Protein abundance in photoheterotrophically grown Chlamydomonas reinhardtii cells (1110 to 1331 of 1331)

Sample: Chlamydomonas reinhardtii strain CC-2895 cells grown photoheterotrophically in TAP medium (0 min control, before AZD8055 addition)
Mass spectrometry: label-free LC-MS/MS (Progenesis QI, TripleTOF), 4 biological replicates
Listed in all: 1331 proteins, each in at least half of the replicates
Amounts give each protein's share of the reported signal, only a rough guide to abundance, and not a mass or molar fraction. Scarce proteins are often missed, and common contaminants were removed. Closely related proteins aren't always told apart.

1110. CHLRE_03g144967v5 – AAA+ ATPase domain-containing protein: 65 ppm
1111. CHLRE_06g262100v5 – glutathione-disulfide reductase: 65 ppm
1112. CHLRE_01g053000v5 – Glycerol-3-phosphate dehydrogenase: 65 ppm
1113. CHLRE_16g668600v5 – PDZ domain-containing protein: 65 ppm
1114. CHLRE_07g355600v5 – Thioredoxin reductase: 65 ppm
1115. CHLRE_17g709850v5 – Probable acetate kinase: 65 ppm
1116. CHLRE_10g435850v5 – Ketopantoate reductase N-terminal domain-containing protein: 64 ppm
1117. FPPS – Farnesyl diphosphate synthase: 64 ppm
1118. CHLRE_13g562150v5 – Obg-like ATPase 1: 64 ppm
1119. CHLRE_09g408000v5 – Uncharacterized protein: 64 ppm
1120. CHLRE_13g578750v5 – dihydropyrimidine dehydrogenase (NADP(+)): 63 ppm
1121. CHLRE_02g077750v5 – Flagellar associated protein: 63 ppm
1122. RPT5 – 26S proteasome regulatory subunit: 63 ppm
1123. DHQS – 3-dehydroquinate synthase: 63 ppm
1124. CHLRE_06g300550v5 – Uncharacterized protein: 63 ppm
1125. CHLRE_16g653350v5 – UDP-3-O-acyl-N-acetylglucosamine deacetylase: 61 ppm
1126. CHLRE_17g737050v5 – Rab-GAP TBC domain-containing protein: 61 ppm
1127. CHLRE_14g614900v5 – glutamine--tRNA ligase: 61 ppm
1128. CHLRE_03g170450v5 – CR019 protein: 61 ppm
1129. CHLRE_19g750847v5 – Band 7 domain-containing protein: 61 ppm
1130. CHLRE_12g554850v5 – Thioredoxin h2: 61 ppm
1131. CHLRE_03g183400v5 – Uncharacterized protein: 60 ppm
1132. CHLRE_10g436500v5 – Survival protein SurE-like phosphatase/nucleotidase domain-containing protein: 60 ppm
1133. CHLRE_12g497850v5 – Uncharacterized protein: 60 ppm
1134. CHLRE_12g503650v5 – Methyltransferase type 11 domain-containing protein: 60 ppm
1135. CHLRE_12g555951v5 – CMP/dCMP-type deaminase domain-containing protein: 60 ppm
1136. CHLRE_12g492350v5 – Uncharacterized protein: 60 ppm
1137. CHLRE_03g177200v5 – RRM domain-containing protein: 60 ppm
1138. FAP214 – Flagellar associated protein: 59 ppm
1139. CHLRE_03g197650v5 – Plastid lipid-associated protein/fibrillin conserved domain-containing protein: 59 ppm
1140. CHLRE_06g260950v5 – Uncharacterized protein: 59 ppm
1141. CHLRE_09g409850v5 – Uncharacterized protein: 58 ppm
1142. CHLRE_03g146527v5 – glutamate-5-semialdehyde dehydrogenase: 58 ppm
1143. CHLRE_01g035350v5 – enoyl-[acyl-carrier-protein] reductase: 58 ppm
1144. COPD1 – Coatomer subunit delta: 58 ppm
1145. CHLRE_02g147302v5 – Aminotransferase class I/classII large domain-containing protein: 58 ppm
1146. CHLRE_07g334900v5 – Methyl-accepting transducer domain-containing protein: 57 ppm
1147. SEC31 – COP-II coat subunit: 57 ppm
1148. CHLRE_03g213313v5 – Short-chain dehydrogenase/reductase SDR: 57 ppm
1149. CHLRE_06g263300v5 – Peroxisomal biogenesis factor 11: 57 ppm
1150. POA1 – Proteasome subunit alpha type: 57 ppm
1151. CHLRE_02g143650v5 – Uncharacterized protein: 56 ppm
1152. CHLRE_10g456750v5 – Dehydroascorbate reductase: 56 ppm
1153. CHLRE_09g394510v5 – CBM20 domain-containing protein: 56 ppm
1154. CHLRE_06g292000v5 – VHS domain-containing protein: 56 ppm
1155. CHLRE_01g021600v5 – RNA helicase: 56 ppm
1156. CHLRE_08g373100v5 – Cytochrome P450: 56 ppm
1157. BTA1 – Betaine lipid synthase: 56 ppm
1158. CHLRE_03g149250v5 – Isocitrate lyase: 56 ppm
1159. TPR6 – Tetratricopeptide repeat protein, circadian expression: 55 ppm
1160. CHLRE_04g221250v5 – Uncharacterized protein: 55 ppm
1161. CHLRE_12g498950v5 – C2 domain-containing protein: 55 ppm
1162. IDH1 – Isocitrate dehydrogenase, NAD-dependent: 55 ppm
1163. EB1 – Microtubule plus-end binding protein: 55 ppm
1164. CHLRE_06g306850v5 – RNA helicase: 54 ppm
1165. SDH3 – Succinate dehydrogenase subunit b560: 54 ppm
1166. CHLRE_08g368900v5 – Alanine--tRNA ligase: 54 ppm
1167. CHLRE_05g232750v5 – NIMA-related kinase 4: 54 ppm
1168. CHLRE_24g755497v5 – Uncharacterized protein: 53 ppm
1169. CHLRE_03g177053v5 – TATA-binding protein interacting (TIP20) domain-containing protein: 53 ppm
1170. CHLRE_13g607050v5 – Sulfurtransferase: 53 ppm
1171. CHLRE_09g396326v5 – GYF domain-containing protein: 53 ppm
1172. CHLRE_17g704850v5 – adenine phosphoribosyltransferase: 53 ppm
1173. COPE1 – Coatomer subunit epsilon: 53 ppm
1174. CHLRE_01g005950v5 – FAD-binding FR-type domain-containing protein: 52 ppm
1175. CHLRE_06g282900v5 – Coiled-coil domain 6-like protein: 52 ppm
1176. CHLRE_12g493250v5 – cGMP-dependent protein kinase: 52 ppm
1177. DLC7b – Dynein light chain roadblock: 52 ppm
1178. PCN1 – Proliferating cell nuclear antigen: 52 ppm
1179. CHLRE_09g405400v5 – Prefoldin-related KE2-like protein: 52 ppm
1180. CHLRE_07g338451v5 – Fructose-1,6-bisphosphatase: 52 ppm
1181. CHLRE_10g439350v5 – Uncharacterized protein: 52 ppm
1182. CHLRE_02g091550v5 – Transcription factor: 52 ppm
1183. CYN37 – Peptidyl-prolyl cis-trans isomerase, cyclophilin-type: 52 ppm
1184. CHLRE_16g676197v5 – 26S proteasome non-ATPase regulatory subunit 2 homolog: 52 ppm
1185. ODA4 – Flagellar outer dynein arm heavy chain beta: 52 ppm
1186. CHLRE_07g319300v5 – Uncharacterized protein: 51 ppm
1187. CPLD12 – Uncharacterized protein: 51 ppm
1188. CHLRE_10g461900v5 – NADP-dependent oxidoreductase domain-containing protein: 51 ppm
1189. CHLRE_06g257950v5 – Aspartate aminotransferase: 51 ppm
1190. CHLRE_16g679600v5 – U2A'/phosphoprotein 32 family A C-terminal domain-containing protein: 51 ppm
1191. CHLRE_16g689050v5 – Acyl-coenzyme A oxidase: 51 ppm
1192. CrCDPK1 – Calcium-dependent protein kinase: 51 ppm
1193. RPT1 – 26S proteasome regulatory subunit: 50 ppm
1194. GAT1 – Glutamyl-tRNA(Gln) amidotransferase subunit A, chloroplastic/mitochondrial: 50 ppm
1195. CHLRE_12g555450v5 – Inositol polyphosphate multikinase: 50 ppm
1196. GLK1 – Glucokinase: 50 ppm
1197. CHLRE_02g095122v5 – Peptidylprolyl isomerase: 50 ppm
1198. CHLRE_05g238322v5 – tryptophan--tRNA ligase: 50 ppm
1199. CHLRE_09g394547v5 – CBM20 domain-containing protein: 49 ppm
1200. CHLRE_02g089450v5 – Hydroxyproline-rich glycoprotein: 49 ppm
1201. CHLRE_04g217921v5 – Coatomer subunit beta: 49 ppm
1202. CHLRE_02g082877v5 – serine--tRNA ligase: 49 ppm
1203. CHLRE_13g589870v5 – Calcineurin-like phosphoesterase domain-containing protein: 49 ppm
1204. CHLRE_12g553700v5 – DSBA-like thioredoxin domain-containing protein: 48 ppm
1205. CHLRE_17g712100v5 – monodehydroascorbate reductase (NADH): 48 ppm
1206. CHLRE_08g380300v5 – peptide-methionine (S)-S-oxide reductase: 48 ppm
1207. CHLRE_02g146250v5 – cysteine desulfurase: 48 ppm
1208. CHLRE_05g232200v5 – NADH:ubiquinone reductase (non-electrogenic): 47 ppm
1209. CHLRE_11g481000v5 – Protein kinase domain-containing protein: 47 ppm
1210. CHLRE_06g288500v5 – Nucleotide-diphospho-sugar transferase domain-containing protein: 47 ppm
1211. CHLRE_12g523300v5 – Dolichyl-diphosphooligosaccharide--protein glycosyltransferase subunit 1: 47 ppm
1212. RSZ22 – SR protein factor: 45 ppm
1213. CHLRE_17g719900v5 – CBM20 domain-containing protein: 45 ppm
1214. PFK1 – Phosphofructokinase family protein: 45 ppm
1215. CHLRE_01g027550v5 – Cytochrome P450: 45 ppm
1216. PAT2 – Phosphate acetyltransferase: 45 ppm
1217. CHLRE_03g145967v5 – tRNA-binding domain-containing protein: 45 ppm
1218. CHLRE_13g577950v5 – Charged multivesicular body protein 5: 45 ppm
1219. CHLRE_09g387393v5 – Histone deacetylase: 45 ppm
1220. CHLRE_17g696350v5 – Uncharacterized protein: 45 ppm
1221. CHLRE_12g512300v5 – Lipoxygenase: 45 ppm
1222. CHLRE_09g393800v5 – Uncharacterized protein: 44 ppm
1223. CHLRE_02g079400v5 – Uncharacterized protein: 44 ppm
1224. CHLRE_12g558600v5 – Uncharacterized protein: 44 ppm
1225. CHLRE_02g109550v5 – Homoserine dehydrogenase: 44 ppm
1226. CHLRE_17g742450v5 – glutathione transferase: 43 ppm
1227. CHLRE_13g586350v5 – Photolyase/cryptochrome alpha/beta domain-containing protein: 43 ppm
1228. CHLRE_13g587500v5 – Amine oxidase domain-containing protein: 42 ppm
1229. CHLRE_06g302700v5 – Uncharacterized protein: 42 ppm
1230. CHLRE_10g435300v5 – Probable M18 family aminopeptidase 2: 42 ppm
1231. ycf78 – Uncharacterized membrane protein ycf78: 41 ppm
1232. CHLRE_07g326600v5 – protein disulfide-isomerase: 41 ppm
1233. ZEP1 – Zeaxanthin epoxidase: 41 ppm
1234. CHLRE_16g674964v5 – Pirin-like protein: 41 ppm
1235. MST1 – Mastigoneme-like flagellar protein: 41 ppm
1236. NRX1 – Nucleoredoxin 1: 40 ppm
1237. CHLRE_10g428200v5 – Nuclear ribonucleoprotein: 40 ppm
1238. CHLRE_09g408851v5 – Uncharacterized protein: 40 ppm
1239. CHLRE_06g250950v5 – U2 snRNP auxiliary factor, small subunit: 40 ppm
1240. ATPvA2 – V-type proton ATPase subunit a: 40 ppm
1241. CHLRE_12g495650v5 – Guanine nucleotide-binding protein subunit beta-like protein: 40 ppm
1242. CHLRE_13g582800v5 – ATP-grasp domain-containing protein: 40 ppm
1243. CHLRE_17g708800v5 – Glutathione synthetase: 39 ppm
1244. CHLRE_17g722650v5 – Uncharacterized protein: 39 ppm
1245. CHLRE_14g630400v5 – NADP-dependent oxidoreductase domain-containing protein: 38 ppm
1246. EFG5 – Elongation factor EF-Tu-like protein: 38 ppm
1247. SPD1 – Spermidine synthase: 38 ppm
1248. CCD1 – Carotenoid cleavage dioxygenase: 38 ppm
1249. CHLRE_06g249750v5 – Uncharacterized protein: 38 ppm
1250. CHLRE_08g380201v5 – Uncharacterized protein: 37 ppm
1251. CHLRE_07g351650v5 – CFA20 domain-containing protein: 37 ppm
1252. CHLRE_09g402450v5 – 26S proteasome regulatory subunit 6B homolog: 37 ppm
1253. CHLRE_06g278142v5 – Uncharacterized protein: 37 ppm
1254. CHLRE_05g244800v5 – NADH:ubiquinone oxidoreductase intermediate-associated protein 30 domain-containing protein: 37 ppm
1255. CHLRE_06g307600v5 – Nucleosome assembly protein: 37 ppm
1256. CHLRE_02g109600v5 – Inositol-1-monophosphatase: 36 ppm
1257. CHLRE_04g225350v5 – GYF domain-containing protein: 35 ppm
1258. LCYB – Putative chloroplast lycopene beta cyclase: 35 ppm
1259. CHLRE_01g050850v5 – Serine/threonine-protein phosphatase: 35 ppm
1260. CHLRE_01g049900v5 – Uncharacterized protein: 35 ppm
1261. CHLRE_06g303700v5 – Uncharacterized protein: 34 ppm
1262. CHLRE_16g682100v5 – Ketoreductase domain-containing protein: 34 ppm
1263. CHLRE_05g232150v5 – Glutamate dehydrogenase: 34 ppm
1264. CHLRE_12g496700v5 – Thioredoxin-like protein: 34 ppm
1265. PFD1 – Prefoldin subunit 3: 33 ppm
1266. chlL – Light-independent protochlorophyllide reductase iron-sulfur ATP-binding protein: 33 ppm
1267. CHLRE_12g557800v5 – Programmed cell death protein 5: 33 ppm
1268. gdh – Glutamate dehydrogenase: 32 ppm
1269. CHLRE_04g220350v5 – V-type proton ATPase subunit a: 32 ppm
1270. CHLRE_06g267100v5 – Signal recognition particle subunit SRP68: 32 ppm
1271. CHLRE_12g518900v5 – NADP-dependent oxidoreductase domain-containing protein: 32 ppm
1272. CHLRE_07g352350v5 – AAA+ ATPase domain-containing protein: 31 ppm
1273. CHLRE_08g378150v5 – Glucose-6-phosphate 1-dehydrogenase: 31 ppm
1274. CHLRE_16g648900v5 – Selenoprotein O: 31 ppm
1275. CHLRE_03g155750v5 – C-type lectin domain-containing protein: 31 ppm
1276. ARL1 – ARF-like small GTPase: 30 ppm
1277. CHLRE_12g508150v5 – Chromatin-remodeling complex ATPase: 30 ppm
1278. CHLRE_11g467781v5 – ABC transporter domain-containing protein: 29 ppm
1279. CHLRE_07g336200v5 – ubiquitinyl hydrolase 1: 29 ppm
1280. CHLRE_06g252450v5 – Uncharacterized protein: 29 ppm
1281. CHLRE_03g190281v5 – Uncharacterized protein: 29 ppm
1282. PBD1 – Proteasome subunit beta: 29 ppm
1283. CHLRE_11g467350v5 – Acyl-coenzyme A oxidase: 29 ppm
1284. CHLRE_02g141200v5 – Nicotinate-nucleotide pyrophosphorylase [carboxylating]: 28 ppm
1285. CHLRE_09g414050v5 – RuvB-like helicase: 28 ppm
1286. CHLRE_13g571700v5 – Calcium-dependent protein kinase: 28 ppm
1287. CHLRE_17g723250v5 – Uncharacterized protein: 28 ppm
1288. CHLRE_17g697650v5 – Prolyl endopeptidase: 28 ppm
1289. CHLRE_07g350500v5 – valine--tRNA ligase: 27 ppm
1290. EIF5Bbp – eIF5Bbm: 26 ppm
1291. CHLRE_12g508050v5 – ARID domain-containing protein: 25 ppm
1292. CHLRE_10g442700v5 – RuvB-like helicase: 25 ppm
1293. CHLRE_13g577500v5 – t-SNARE coiled-coil homology domain-containing protein: 24 ppm
1294. TOM40 – 40 kDa translocon at mitochondrial outer envelope membrane: 24 ppm
1295. CHLRE_16g689647v5 – Argonaute-like protein: 24 ppm
1296. CHLRE_10g433000v5 – glycine--tRNA ligase: 23 ppm
1297. CHLRE_13g590650v5 – DUF1421 domain-containing protein: 23 ppm
1298. CHLRE_16g670300v5 – Suppressor of forked domain-containing protein: 23 ppm
1299. LCI15 – PRLI-interacting factor L: 23 ppm
1300. CHLRE_13g592500v5 – Uncharacterized protein: 23 ppm
1301. CHLRE_02g077550v5 – Pherophorin domain-containing protein: 23 ppm
1302. CHLRE_06g259100v5 – Uncharacterized protein: 22 ppm
1303. VPS26 – Subunit of retromer complex: 22 ppm
1304. CPX2 – Coproporphyrinogen III oxidase isoform CPX2: 22 ppm
1305. CHLRE_03g201900v5 – Uncharacterized protein: 21 ppm
1306. CHLRE_03g180800v5 – Histone deacetylase interacting domain-containing protein: 21 ppm
1307. CHLRE_16g671100v5 – COP9 signalosome complex subunit 3: 21 ppm
1308. CHLRE_17g744147v5 – Uncharacterized protein: 21 ppm
1309. CHLRE_11g478156v5 – Beta-adaptin appendage C-terminal subdomain domain-containing protein: 21 ppm
1310. CHLRE_15g635650v5 – SAP domain-containing protein: 19 ppm
1311. CHLRE_07g326800v5 – Protein phosphatase 5-like protein: 18 ppm
1312. CHLRE_07g332300v5 – Uncharacterized protein: 17 ppm
1313. CHLRE_03g172950v5 – Uncharacterized protein: 17 ppm
1314. CHLRE_10g439550v5 – Oxidation resistance protein 1: 17 ppm
1315. CHLRE_10g421700v5 – Glycerol-3-phosphate dehydrogenase: 16 ppm
1316. CHLRE_16g658650v5 – Myosin heavy chain: 15 ppm
1317. DRC10 – Dynein regulatory complex protein 10: 14 ppm
1318. CHLRE_16g693202v5 – assimilatory sulfite reductase (ferredoxin): 14 ppm
1319. CHLRE_01g055400v5 – Srp40 C-terminal domain-containing protein: 13 ppm
1320. CHLRE_14g621300v5 – Luc7-like protein: 11 ppm
1321. CHLRE_01g054800v5 – Paladin: 10 ppm
1322. PP2A2 – Serine/threonine protein phosphatase 2A regulatory subunit: 9.7 ppm
1323. CHLRE_07g350750v5 – Ubiquinol oxidase: 9.6 ppm
1324. CHLRE_04g216600v5 – AAA+ ATPase domain-containing protein: 9.3 ppm
1325. CHLRE_04g221550v5 – Uncharacterized protein: 8.3 ppm
1326. CHLRE_17g727700v5 – RNA helicase: 8 ppm
1327. CHLRE_08g384900v5 – Protein kinase domain-containing protein: 7.7 ppm
1328. PP2C4 – Protein phosphatase 2C-like protein: 4.2 ppm
1329. CHLRE_10g428050v5 – Uncharacterized protein: 2.6 ppm
1330. CHLRE_01g036850v5 – Proline dehydrogenase: 2.5 ppm
1331. CHLRE_01g037400v5 – peptidylprolyl isomerase: 2.4 ppm